== B3GAT3 (Galactosylgalactosylxylosylprotein 3-beta-glucuronosyltransferase) in Bos taurus [Q3SZB0] ==

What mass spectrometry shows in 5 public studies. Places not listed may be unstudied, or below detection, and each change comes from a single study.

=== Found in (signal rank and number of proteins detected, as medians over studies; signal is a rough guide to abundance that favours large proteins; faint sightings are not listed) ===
  granulosa cells — no. 1300 of 4100 (1 study)
  cumulus cells — no. 1200 of 2100 (1 study)
  MDBK cells (Bos taurus with Caprine alphaherpesvirus 1) — no. 1500 of 3100 (1 study)
  MDBK cells — no. 1500 of 3100 (1 study)
  anterior pituitary — no. 2000 of 3800 (1 study)
  myoblasts — no. 3000 of 4800 (1 study)

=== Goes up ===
  primary bovine myoblast lines derived from skeletal muscle and expanded in culture | conventional differentiation medium vs undifferentiated myoblasts in myoblast medium | 1.5× (n=2)